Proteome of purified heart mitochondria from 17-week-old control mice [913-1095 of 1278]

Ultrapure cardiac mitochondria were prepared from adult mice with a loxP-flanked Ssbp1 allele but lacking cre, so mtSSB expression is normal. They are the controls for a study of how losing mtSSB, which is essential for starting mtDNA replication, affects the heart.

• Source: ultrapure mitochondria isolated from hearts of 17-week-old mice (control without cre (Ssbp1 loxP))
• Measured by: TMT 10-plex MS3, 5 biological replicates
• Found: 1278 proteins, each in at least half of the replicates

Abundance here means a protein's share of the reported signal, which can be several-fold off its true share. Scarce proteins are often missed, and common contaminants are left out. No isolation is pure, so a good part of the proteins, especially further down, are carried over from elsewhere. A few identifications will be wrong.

Gene	Protein name	Abundance (ppm)	Annotated in
Irgm1	Immunity-related GTPase family M protein 1	13	Golgi and cell membrane
Rps14	Small ribosomal subunit protein uS11	13	cytoplasm and nucleus
Bgn	Biglycan	13	secreted and extracellular space
Timm23	Mitochondrial import inner membrane translocase subunit Tim23	13	mitochondrion
Pgs1	CDP-diacylglycerol--glycerol-3-phosphate 3-phosphatidyltransferase, mitochondrial	13	mitochondrion
Rps10	Small ribosomal subunit protein eS10	13	cytoplasm and nucleus
Atic	Bifunctional purine biosynthesis protein ATIC	13	cytoplasm and cytosol
Rpl32/Rpl32-ps	Large ribosomal subunit protein eL32	13	cytoplasm
Rpl7	Large ribosomal subunit protein uL30	13	cytoplasm
Rab5c	Ras-related protein Rab-5C	12	cell membrane and early endosome membrane
Pars2	Probable proline--tRNA ligase, mitochondrial	12	mitochondrion
Rab6a	Ras-related protein Rab-6A	12	Golgi and cytoplasmic vesicle
Bax	Apoptosis regulator BAX	12	mitochondrion and cytoplasm
Cct6a	T-complex protein 1 subunit zeta	12	cytoplasm
Mettl15	12S rRNA N(4)-cytidine methyltransferase METTL15	12	mitochondrion
Dmd	Dystrophin	12	cell membrane and sarcolemma
Mrpl45	Large ribosomal subunit protein mL45	12	mitochondrion
Hspg2	Basement membrane-specific heparan sulfate proteoglycan core protein	12	secreted and extracellular space
Eif4b	Eukaryotic translation initiation factor 4B	12	
Rpl23a	Large ribosomal subunit protein uL23	12	cytoplasm and nucleus
Rpl28	Large ribosomal subunit protein eL28	12	cytoplasm
Ezr	Ezrin	12	apical cell membrane and cell projection
Mterf4	Transcription termination factor 4, mitochondrial	12	mitochondrion
Abat	4-aminobutyrate aminotransferase, mitochondrial	12	mitochondrion
Smim12	Small integral membrane protein 12	12	membrane
Anxa11	Annexin A11	12	cytoplasm and melanosome
Hnrnph2/Hnrnph1	Heterogeneous nuclear ribonucleoprotein H2	11	nucleus and nucleoplasm
Mcl1	Induced myeloid leukemia cell differentiation protein Mcl-1 homolog	11	membrane and cytoplasm
Gstz1	Maleylacetoacetate isomerase	11	cytoplasm
Trabd	TraB domain-containing protein	11	
Capza2/Capza1	F-actin-capping protein subunit alpha-2	11	
Map7d1	MAP7 domain-containing protein 1	11	cytoplasm and cytoskeleton
Slc25a10	Mitochondrial dicarboxylate carrier	11	mitochondrion
Tpm4	Tropomyosin alpha-4 chain	11	cytoplasm and cytoskeleton
Tfb2m	Dimethyladenosine transferase 2, mitochondrial	11	mitochondrion
Q8BN57	Protein C3orf33 homolog	11	membrane
Golga2	Golgin subfamily A member 2	11	Golgi and endoplasmic reticulum
Mthfd2l	Bifunctional methylenetetrahydrofolate dehydrogenase/cyclohydrolase 2, mitochondrial	11	mitochondrion
Stbd1	Starch-binding domain-containing protein 1	11	preautophagosomal structure membrane and endoplasmic reticulum
Cct2	T-complex protein 1 subunit beta	11	cytoplasm
Arpp19/Ensa	cAMP-regulated phosphoprotein 19	11	cytoplasm
Apoh	Beta-2-glycoprotein 1	11	secreted
Tspear	Thrombospondin-type laminin G domain and EAR repeat-containing protein	11	secreted and cell surface
Lama2	Laminin subunit alpha-2	11	secreted and extracellular space
Hnrnpa2b1	Heterogeneous nuclear ribonucleoproteins A2/B1	11	nucleus and nucleoplasm
Rpsa	Small ribosomal subunit protein uS2	11	cell membrane and cytoplasm
Fgb	Fibrinogen beta chain	11	secreted
Nrap	Nebulin-related-anchoring protein	11	
Mtch1	Mitochondrial carrier homolog 1	11	mitochondrion
COA4	Cytochrome c oxidase assembly factor 4 homolog, mitochondrial	11	mitochondrion
Myl12b	Myosin regulatory light chain 12B	11	
Rps24	Small ribosomal subunit protein eS24	11	cytoplasm and nucleus
Sars1	Serine--tRNA ligase, cytoplasmic	11	cytoplasm and nucleus
Mtarc2	Mitochondrial amidoxime reducing component 2	11	mitochondrion and peroxisome
Lamb2	Laminin subunit beta-2	11	secreted and extracellular space
Mtx1	Metaxin-1	11	mitochondrion
Col6a2	Collagen alpha-2(VI) chain	11	secreted and extracellular space
Selenoo	Protein adenylyltransferase SelO, mitochondrial	11	mitochondrion
Cpt1a	Carnitine O-palmitoyltransferase 1, liver isoform	10	mitochondrion
Pacsin2	Protein kinase C and casein kinase substrate in neurons protein 2	10	cytoplasm and cytoskeleton
Rpusd3	Mitochondrial mRNA pseudouridine synthase Rpusd3	10	mitochondrion
Rhog	Rho-related GTP-binding protein RhoG	10	cell membrane
Uqcc3	Ubiquinol-cytochrome-c reductase complex assembly factor 3	10	mitochondrion
Apoe	Apolipoprotein E	10	secreted and extracellular space
Eif4g1	Eukaryotic translation initiation factor 4 gamma 1	10	cytoplasm and nucleus
Pacsin3	Protein kinase C and casein kinase II substrate protein 3	9.8	cytoplasm and cell membrane
Golga4	Golgin subfamily A member 4	9.8	cytoplasm and Golgi
Gsto1	Glutathione S-transferase omega-1	9.7	cytoplasm and cytosol
Pecr	Peroxisomal trans-2-enoyl-CoA reductase	9.7	peroxisome
Atpsckmt	ATP synthase subunit C lysine N-methyltransferase	9.6	mitochondrion
Prelp	Prolargin	9.5	secreted and extracellular space
Ptms	Parathymosin	9.5	
Flot1	Flotillin-1	9.4	cell membrane and endosome
Marchf5	E3 ubiquitin-protein ligase MARCHF5	9.3	mitochondrion and endoplasmic reticulum
Gsn	Gelsolin	9.3	cytoplasm and cytoskeleton
Smim26	Gene model 561, (NCBI)	9.3	
Eral1	GTPase Era, mitochondrial	9.2	mitochondrion
Tgm2	Protein-glutamine gamma-glutamyltransferase 2	9.2	cytoplasm and cytosol
Pde12	2',5'-phosphodiesterase 12	9.1	mitochondrion
Pa2g4	Proliferation-associated protein 2G4	9.1	cytoplasm and nucleus
Stard7	StAR-related lipid transfer protein 7, mitochondrial	9	mitochondrion
Atp1b1	Sodium/potassium-transporting ATPase subunit beta-1	8.9	cell membrane and apical cell membrane
Grpel2	GrpE protein homolog 2, mitochondrial	8.9	mitochondrion
Mtfmt	Methionyl-tRNA formyltransferase, mitochondrial	8.9	mitochondrion
Dcn	Decorin	8.8	secreted and extracellular space
Coasy	Bifunctional coenzyme A synthase	8.8	cytoplasm and mitochondrion
Adck1	AarF domain-containing protein kinase 1	8.8	mitochondrion
Hspb7	Heat shock protein beta-7	8.7	cytoplasm and nucleus
Hddc2	5'-deoxynucleotidase HDDC2	8.6	
Rab10	Ras-related protein Rab-10	8.6	cytoplasmic vesicle membrane and Golgi
Cap1	Adenylyl cyclase-associated protein 1	8.6	cell membrane
Ncl	Nucleolin	8.5	nucleus and nucleolus
Tubb5/Tubb2b	Tubulin beta-5 chain	8.5	cytoplasm and cytoskeleton
Rhoa	Transforming protein RhoA	8.4	cell membrane and cytoplasm
Psap	Prosaposin	8.3	secreted and lysosome
Acox1	Peroxisomal acyl-coenzyme A oxidase 1	8.3	peroxisome
Thnsl1	Threonine synthase-like 1	8.2	
Acad11	Acyl-CoA dehydrogenase family member 11	8.1	peroxisome and mitochondrion
Pdcd5	Programmed cell death protein 5	8.1	
Rpl11	Large ribosomal subunit protein uL5	8	nucleus and nucleolus
Tmem177	Transmembrane protein 177	8	mitochondrion
Rps28	Small ribosomal subunit protein eS28	8	cytoplasm and cytosol
Erp29	Endoplasmic reticulum resident protein 29	8	endoplasmic reticulum and melanosome
Jakmip3	Janus kinase and microtubule-interacting protein 3	8	Golgi
Ppp1r12b	Protein phosphatase 1 regulatory subunit 12B	7.9	cytoplasm and cytoskeleton
Bcs1l	Mitochondrial chaperone BCS1	7.9	mitochondrion
Erlin2/Erlin1	Erlin-2	7.9	endoplasmic reticulum
Rock2	Rho-associated protein kinase 2	7.8	cytoplasm and cell membrane
Dctn2	Dynactin subunit 2	7.8	cytoplasm and cytoskeleton
Dnm2	Dynamin-2	7.8	cytoplasm and cytoskeleton
Ftl1	Ferritin light chain 1	7.7	cytoplasm and cytoplasmic vesicle
Mul1	Mitochondrial ubiquitin ligase activator of NFKB 1	7.6	mitochondrion and peroxisome
Abhd18	Protein ABHD18	7.6	secreted
Rpl30	Large ribosomal subunit protein eL30	7.6	cytoplasm
Cdh13	Cadherin-13	7.6	cell membrane and cytoplasm
Mars2	Methionine--tRNA ligase, mitochondrial	7.6	mitochondrion
Hyou1	Hypoxia up-regulated protein 1	7.5	endoplasmic reticulum
Mto1	5-taurinomethyluridine-[tRNA] synthase subunit MTO1, mitochondrial	7.5	mitochondrion
Pam	Peptidyl-glycine alpha-amidating monooxygenase	7.4	cytoplasmic vesicle and secretory vesicle membrane
Rpl34	Large ribosomal subunit protein eL34	7.4	cytoplasm and cytosol
Psmc2	26S proteasome regulatory subunit 7	7.4	cytoplasm
Nln	Neurolysin, mitochondrial	7.3	mitochondrion and cytoplasm
Ddx3y/D1Pas1/Ddx3x	ATP-dependent RNA helicase DDX3Y	7.3	cytoplasm and nucleus
Timm17b	Mitochondrial import inner membrane translocase subunit Tim17-B	7.2	mitochondrion
Guk1	Guanylate kinase	7.2	photoreceptor inner segment and cytoplasm
Mtdh	Protein LYRIC	7.2	endoplasmic reticulum and nucleus
Eml1	Echinoderm microtubule-associated protein-like 1	7.1	cytoplasm and perinuclear region
Ndufab1	Acyl carrier protein, mitochondrial	7.1	mitochondrion
Tagln2	Transgelin-2	7.1	
Timm17a	Mitochondrial import inner membrane translocase subunit Tim17-A	6.9	mitochondrion
Pgrmc2	Membrane-associated progesterone receptor component 2	6.9	membrane and nucleus
Gtpbp8	GTP-binding protein 8	6.8	
Trit1	tRNA dimethylallyltransferase	6.8	mitochondrion and cytoplasm
Cox7a2l	Cytochrome c oxidase subunit 7A2-like, mitochondrial	6.8	mitochondrion
Cobll1	Cordon-bleu protein-like 1	6.7	
Cox17	Cytochrome c oxidase copper chaperone	6.7	mitochondrion and cytoplasm
Gm55359	Predicted gene, 55359	6.7	
Mif	Macrophage migration inhibitory factor	6.7	secreted and cytoplasm
Dcakd	Dephospho-CoA kinase domain-containing protein	6.6	
Rab7a	Ras-related protein Rab-7a	6.6	cytoplasmic vesicle and phagosome membrane
Antkmt	Adenine nucleotide translocase lysine N-methyltransferase	6.6	mitochondrion
Rab5b	Ras-related protein Rab-5B	6.5	cell membrane and early endosome membrane
Xpnpep3	Xaa-Pro aminopeptidase 3	6.5	mitochondrion and cytoplasm
Stx7	Syntaxin-7	6.5	early endosome membrane
Ank1	Ankyrin-1	6.3	cytoplasm and cytoskeleton
Aldh7a1	Alpha-aminoadipic semialdehyde dehydrogenase	6.3	cytoplasm and cytosol
Asph	Aspartyl/asparaginyl beta-hydroxylase	6.3	endoplasmic reticulum and sarcoplasmic reticulum membrane
Cryzl2	Quinone oxidoreductase-like protein 2	6.3	
Calu	Calumenin	6.1	endoplasmic reticulum and Golgi
Nsfl1c	NSFL1 cofactor p47	6.1	nucleus and Golgi
Sardh	Sarcosine dehydrogenase, mitochondrial	6.1	mitochondrion
Tamm41	Phosphatidate cytidylyltransferase, mitochondrial	6.1	mitochondrion
Apoa4	Apolipoprotein A-IV	6.1	secreted
Dmac2l	ATP synthase subunit s, mitochondrial	6.1	mitochondrion
Mtus1	Microtubule-associated tumor suppressor 1 homolog	6	mitochondrion and Golgi
Arpc5l	Actin-related protein 2/3 complex subunit 5-like protein	6	cytoplasm and cytoskeleton
Paics	Bifunctional phosphoribosylaminoimidazole carboxylase/phosphoribosylaminoimidazole succinocarboxamide synthetase	6	
Fastkd2	FAST kinase domain-containing protein 2, mitochondrial	6	mitochondrion
Rps3	Small ribosomal subunit protein uS3	6	cytoplasm and nucleus
Tf	Serotransferrin	6	secreted
Dnpep	Aspartyl aminopeptidase	6	cytoplasm
Timm22	Mitochondrial import inner membrane translocase subunit Tim22	5.9	mitochondrion
Q3U595	Synaptic plasticity regulator PANTS	5.9	synapse and synaptic cleft
Fkbp8	Peptidyl-prolyl cis-trans isomerase FKBP8	5.8	mitochondrion
Adgrb2	Adhesion G protein-coupled receptor B2	5.8	cell membrane and secreted
Lasp1	LIM and SH3 domain protein 1	5.7	cytoplasm and cell cortex
Cast	Calpastatin	5.7	
Pyurf	Protein preY, mitochondrial	5.7	mitochondrion
Flad1	FAD synthase	5.7	cytoplasm
Clip1	CAP-Gly domain-containing linker protein 1	5.7	cytoplasm and cytoskeleton
Rps12	Small ribosomal subunit protein eS12	5.6	nucleus and nucleolus
Echdc1	Ethylmalonyl-CoA decarboxylase	5.6	cytoplasm and cytosol
Kars1	Lysine--tRNA ligase	5.6	cytoplasm and cytosol
Ran	GTP-binding nuclear protein Ran	5.6	nucleus and cytoplasm
Cox10	Protoheme IX farnesyltransferase, mitochondrial	5.6	mitochondrion
Gpi	Glucose-6-phosphate isomerase	5.6	cytoplasm and secreted
Cpa3	Mast cell carboxypeptidase A	5.4	cytoplasmic vesicle and secretory vesicle
Mief1	Mitochondrial dynamics protein MID51	5.4	mitochondrion
Akap12	A-kinase anchor protein 12	5.4	cytoplasm and cytoskeleton
Aamdc	Mth938 domain-containing protein	5.4	cytoplasm
Atp6v1e1	V-type proton ATPase subunit E 1	5.3	apical cell membrane and cytoplasmic vesicle
Micos10	MICOS complex subunit Mic10	5.3	mitochondrion
Pabpc1	Polyadenylate-binding protein 1	5.2	cytoplasm and stress granule